## Mus musculus E3 ubiquitin-protein ligase ZNRF2 (Znrf2) [Q71FD5]

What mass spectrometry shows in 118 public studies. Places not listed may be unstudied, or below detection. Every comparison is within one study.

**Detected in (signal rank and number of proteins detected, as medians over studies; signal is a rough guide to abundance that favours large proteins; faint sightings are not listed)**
mast cells; rank 1900 of 6600 (1 study)
epididymal white adipose tissue; rank 2300 of 6700 (2 studies, 2000 to 2600)
hippocampal neurons; rank 2800 of 8000 (1 study)
immortalized bone marrow-derived macrophages; rank 2300 of 5100 (1 study)
gonadal adipose tissue; rank 2800 of 6400 (1 study)
NIH-3T3 cells; rank 2700 of 5700 (1 study)
glomerulus; rank 2900 of 6200 (2 studies, 2900 to 3000)
IMG microglial cells; rank 3300 of 7700 (2 studies, 1600 to 5000)
preosteoclasts; rank 2900 of 5600 (1 study)
embryonic cerebral cortex; rank 3000 of 6200 (2 studies, 2400 to 3600)
embryonic stem cells; rank 3300 of 7200 (3 studies, 3200 to 4900)
gonadal white adipocytes; rank 3500 of 7600 (1 study)
brown adipose tissue; rank 3100 of 5600 (2 studies, 2500 to 3600)
pancreatic islets; rank 3400 of 7200 (4 studies, 3300 to 5700)
olfactory bulb; rank 2500 of 3600 (1 study)
subcutaneous white adipose tissue; rank 3300 of 6100 (3 studies, 3300 to 3800)
cortical neurons (Mus musculus with West Nile virus); rank 3000 of 4800 (1 study)
testis; rank 3700 of 7200 (5 studies, 2600 to 4700)
pancreatic cancer organoids; rank 3100 of 5100 (1 study)
kidney; rank 3600 of 6700 (3 studies, 2900 to 7100)
round spermatids; rank 3500 of 6100 (2 studies, 3200 to 3800)
liver; rank 3600 of 6400 (27 studies, middle half 3200 to 4200)
embryonic fibroblasts; rank 3800 of 6900 (3 studies, 2700 to 6300)
spinal cord stem cell cultures; rank 4000 of 7700 (1 study)
cortical neurons; rank 3600 of 6500 (4 studies, 1900 to 4300)
liver-recruited macrophages; rank 3100 of 4600 (1 study)
BV-2 cells; rank 4300 of 8100 (1 study)
pancreatic cancer cells; rank 4200 of 7100 (1 study)
podocytes; rank 4500 of 7400 (1 study)
lung; rank 4600 of 7700 (2 studies, 3600 to 5600)
CD8+ T cells; rank 4600 of 7500 (2 studies, 4400 to 4700)
cytotoxic T cells; rank 4200 of 6300 (2 studies, 4000 to 4300)
MutuDC cells; rank 4300 of 6400 (1 study)
microglia; rank 4300 of 6500 (4 studies, 3500 to 5400)
CD4+ T cells; rank 4500 of 6900 (2 studies, 3900 to 5100)
colon; rank 4700 of 7400 (2 studies, 3200 to 6200)
T cells; rank 4700 of 7400 (1 study)
stomach; rank 4800 of 7700 (1 study)
thymus; rank 4900 of 8000 (1 study)
hippocampus; rank 4700 of 7300 (3 studies, 3800 to 5100)
bone marrow inflammatory monocytes; rank 4500 of 6700 (1 study)
colon epithelial cells; rank 4700 of 6800 (1 study)
glomeruli; rank 5700 of 9700 (1 study)
cultured microglia; rank 4900 of 7000 (1 study)
pancreas; rank 5200 of 7900 (1 study)
kidney glomerulus; rank 5700 of 8800 (1 study)
primary neurons; rank 5900 of 9200 (1 study)
thalamus; rank 5800 of 8800 (1 study)
blood progenitor cells; rank 5700 of 8300 (1 study)

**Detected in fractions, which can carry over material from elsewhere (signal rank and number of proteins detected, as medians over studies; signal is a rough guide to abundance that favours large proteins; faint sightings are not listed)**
kidney, nuclear extract; rank 1000 of 7200 (1 study)
liver, nuclear extract; rank 1700 of 6500 (1 study)

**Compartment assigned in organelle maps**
cytoplasm; liver

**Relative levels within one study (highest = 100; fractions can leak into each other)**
kidney 100, gonadal adipose tissue 85, subcutaneous white adipose tissue 73, liver 58, down to large intestine 42

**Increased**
LPS (24 h) vs untreated, in wild type cells, in immortalized adult-derived mouse microglial (IMG) cells: 1.5× (n=3)
4 weeks vs 1 week of age, in kidney of C57BL/6J mice: 1.7× (n=10)
hepatocyte Tsc1 knockout with RagA GTP vs wild type, in livers of adult female mice after 24 h fasting: 1.4× (n=4)
hepatocyte-specific Atg7 knockout vs control, in cytoplasmic fraction of livers from 3-month-old C57BL/6 mice: 3.2×
hepatocyte Atg7 knockout with p62 S351A vs control, in cytoplasmic fraction of livers from 3-month-old C57BL/6 mice: 3.2×
high-fat diet vs normal chow diet, in liver of mice: 1.8× (n=8)
IL-4 vs untreated, in cultured primary mouse mast cells: 2.2× (n=4)
IgE and IL-4 vs untreated, in cultured primary mouse mast cells: 2.3× (n=4)
IL-4 and IL-33 vs untreated, in cultured primary mouse mast cells: 1.6× (n=4)
E15.5 vs E14, in neocortex lysate of CD-1 mice: 2× (n=3)
cligosiban vs vehicle gel, both with imiquimod, in back skin of adult mice: 1.6× (n=6)
anti-IL-17RA antibody vs vehicle gel, both with imiquimod, in back skin of adult mice: 1.8× (n=6)
early pachytene vs zygotene spermatocytes, in sorted male germ cells from mouse testis: 2.3× (n=3)

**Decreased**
activated vs naive, in primary B cells from mouse lymph nodes: 2.2× (n=3)
anti-IgM + IL-4 (40 h) vs naive, in B cells purified from lymph nodes of adult C57BL/6 mice: 1.6× (n=3)
methyl beta-cyclodextrin (6 h) vs vehicle, in membrane fraction of bone marrow cells from INR leukemic mice cultured ex vivo: 2.6× (n=3)
FOXK1 overexpression vs empty vector, both activated with CD3/CD28 for 48 h, in primary CD4+ T cells from mice transduced with a Foxk1 vector vs primary CD4+ T cells from mice transduced with an empty vector: 1.9× (n=4)
DSS colitis day 10 vs healthy, in decellularized extracellular matrix of colon from mice: 2.4× (n=5)
DSS colitis day 80 vs healthy, in decellularized extracellular matrix of colon from mice: 3.5× (n=5)
serum/LIF steady state vs 2iL ground state, in mouse E14Tg2a embryonic stem cells: 1.8× (n=3)
Slc6a6 (TauT) knockout vs wild type, in Lin-negative leukemia stem cells sorted from spleens of leukemic mice: 3× (n=5)
IgE and IL-33 vs untreated, in cultured primary mouse mast cells: 1.6× (n=4)
24 h 2D culture of primary hepatocytes vs whole liver, in primary hepatocytes isolated from liver of adult male C57BL/6NTac mice and 2D-cultured vs liver of adult male C57BL/6NTac mice: 4.2× (n=8)

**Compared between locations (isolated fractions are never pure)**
kidney vs liver, ZT4, in Mus musculus nuclear extract: 2.2× higher (n=3)
lung vs liver, ZT7, in Mus musculus nuclear extract: 3× lower (n=3)
TIS vs parental cell lysate, in Mus musculus T-cell blasts: quantified only in CD4 TIS (n=3)
exosomes vs parental cell lysate, in Mus musculus T-cell blasts: quantified only in CD4 exosomes (n=3)
TIS vs parental cell lysate, in Mus musculus T-cell blasts: quantified only in CD8 TIS (n=3)

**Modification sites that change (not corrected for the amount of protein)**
S141 phosphorylation (Q71FD5): full-length Fgfr2 overexpression vs GFP, in mouse NMuMG mammary epithelial cells stably expressing the indicated construct: 1.9× higher (n=4)
S141 phosphorylation (Q71FD5): Fgfr2 lacking exon 18 overexpression vs GFP, in mouse NMuMG mammary epithelial cells stably expressing the indicated construct: 5.5× higher (n=4)
S141 phosphorylation (Q71FD5): Fgfr2 lacking exon 18 vs full-length Fgfr2, in mouse NMuMG mammary epithelial cells stably expressing the indicated construct: 2.8× higher (n=4)
S141 phosphorylation (Q71FD5): Fgfr2 lacking exon 18 fused to Bicc1 vs full-length Fgfr2 fused to Bicc1, in mouse NMuMG mammary epithelial cells stably expressing the indicated construct: 2.2× higher (n=3)
S141 and/or S147 phosphorylation (Q71FD5): chronic insulin vs untreated, both insulin-stimulated, in mouse 3T3-L1 adipocytes differentiated in culture: 2.1× lower (n=4)
S141 and/or S147 phosphorylation (Q71FD5): dexamethasone vs untreated, both insulin-stimulated, in mouse 3T3-L1 adipocytes differentiated in culture: 1.9× higher (n=4)
S141 and/or S147 phosphorylation (Q71FD5): dexamethasone vs untreated, both unstimulated, in mouse 3T3-L1 adipocytes differentiated in culture: 2.7× higher (n=4)
S141 and/or S147 phosphorylation (Q71FD5): EPO vs untreated, wild-type JAK2, in mouse Ba/F3 pro-B cells expressing JAK2: 2.3× higher (n=4)
S141 and/or S147 phosphorylation (Q71FD5): quizartinib (24 h) vs untreated, in mouse Ba/F3 cells expressing FLT3-ITD with the insertion in the juxtamembrane domain: 3.7× lower (n=4)
S141 and/or S147 phosphorylation (Q71FD5): 4OHT induction of cRAF-ErT2 (2 h) vs non-induced, both with DMSO, in Erk1-knockout, Erk2-null mouse embryonic stem cells expressing analogue-sensitive Erk2 Q103A and inducible cRAF-ErT2: 1.9× higher (n=3)
S141 and/or S147 phosphorylation (Q71FD5): 32 °C vs 37 °C, both in 350 mOsm/l medium, in quiescent primary lung fibroblasts from mice, grown to confluence in culture: 1.6× lower (n=2)
S147 phosphorylation (Q71FD5): Fgfr2 lacking exon 18 vs full-length Fgfr2, in mouse NMuMG mammary epithelial cells stably expressing the indicated construct: 4× higher (n=4)
S147 phosphorylation (Q71FD5): Fgfr2 lacking exon 18 fused to Bicc1 vs full-length Fgfr2 fused to Bicc1, in mouse NMuMG mammary epithelial cells stably expressing the indicated construct: 4× higher (n=3)
S18 phosphorylation (Q71FD5): insulin stimulation vs no insulin, both untreated, in 3T3-L1 adipocytes differentiated in culture from fibroblasts: 3.3× higher (n=4)
S18 phosphorylation (Q71FD5): insulin (100 nM, 10 min) vs no insulin, in control cells, in mouse 3T3-L1 adipocytes differentiated in culture: 3.6× higher (n=6)
S18 phosphorylation (Q71FD5): insulin (100 nM, 10 min) vs no insulin, in chronic insulin-treated cells, in mouse 3T3-L1 adipocytes differentiated in culture: 4× higher (n=4)
S18 phosphorylation (Q71FD5): insulin (100 nM, 10 min) vs no insulin, in dexamethasone-treated cells, in mouse 3T3-L1 adipocytes differentiated in culture: 2.4× higher (n=4)
S18 phosphorylation (Q71FD5): insulin (100 nM, 10 min) vs no insulin, in TNF-treated cells, in mouse 3T3-L1 adipocytes differentiated in culture: 3.9× higher (n=4); this study has 4 more such comparisons
S18 phosphorylation (Q71FD5): JAK2 V617F vs wild-type JAK2, both untreated, in mouse Ba/F3 pro-B cells expressing JAK2: 3.3× higher (n=4)
S18 phosphorylation (Q71FD5): quizartinib (24 h) vs untreated, in mouse Ba/F3 cells expressing FLT3-ITD with the insertion in the juxtamembrane domain: 2.2× lower (n=4)
S18 phosphorylation (Q71FD5): HBSS starvation (1 h) vs fed DMEM, in ULK1-re-expressing cells, in ULK1/ULK2 double knockout mouse embryonic fibroblasts: 3× lower (n=5)
S18 phosphorylation (Q71FD5): long-acting glucagon analogue vs vehicle, chow diet, in liver of mice: 1.8× higher (n=4)
S18 phosphorylation (Q71FD5): Fgfr2 lacking exon 18 overexpression vs GFP, in mouse NMuMG mammary epithelial cells stably expressing the indicated construct: 2.4× higher (n=4)
S18 phosphorylation (Q71FD5): Fgfr2 lacking exon 18 vs full-length Fgfr2, in mouse NMuMG mammary epithelial cells stably expressing the indicated construct: 1.6× higher (n=4)
S18 phosphorylation (Q71FD5): Fgfr2 lacking exon 18 fused to Bicc1 vs full-length Fgfr2 fused to Bicc1, in mouse NMuMG mammary epithelial cells stably expressing the indicated construct: 2.2× higher (n=3)
S75 phosphorylation (Q71FD5): insulin stimulation vs no insulin, both untreated, in 3T3-L1 adipocytes differentiated in culture from fibroblasts: 1.7× higher (n=4)
S75 phosphorylation (Q71FD5): insulin (100 nM, 10 min) vs no insulin, in control cells, in mouse 3T3-L1 adipocytes differentiated in culture: 2× higher (n=6)
S75 phosphorylation (Q71FD5): insulin (100 nM, 10 min) vs no insulin, in TNF-treated cells, in mouse 3T3-L1 adipocytes differentiated in culture: 1.8× higher (n=4)
S75 phosphorylation (Q71FD5): insulin (100 nM, 10 min) vs no insulin, in MPQ-treated cells, in mouse 3T3-L1 adipocytes differentiated in culture: 2× higher (n=4)
S75 phosphorylation (Q71FD5): insulin (100 nM, 10 min) vs no insulin, in antimycin A-treated cells, in mouse 3T3-L1 adipocytes differentiated in culture: 1.7× higher (n=4)
S75 phosphorylation (Q71FD5): dexamethasone vs untreated, both unstimulated, in mouse 3T3-L1 adipocytes differentiated in culture: 2.1× higher (n=4)
S75 phosphorylation (Q71FD5): 32 °C vs 37 °C, both in 350 mOsm/l medium, in quiescent primary lung fibroblasts from mice, grown to confluence in culture: 1.9× lower (n=2)
S75 phosphorylation (Q71FD5): day 3 vs day 1 after plating, Erk1 R84H, in mouse NIH3T3 cell clones stably expressing human Erk1: 1.9× lower (n=3)
S75 phosphorylation (Q71FD5): norepinephrine (30 min) vs untreated, in isolated pancreatic islets of mice: 1.5× lower (n=3)
S84 phosphorylation (Q71FD5): chronic insulin vs untreated, both insulin-stimulated, in mouse 3T3-L1 adipocytes differentiated in culture: 1.8× higher (n=4)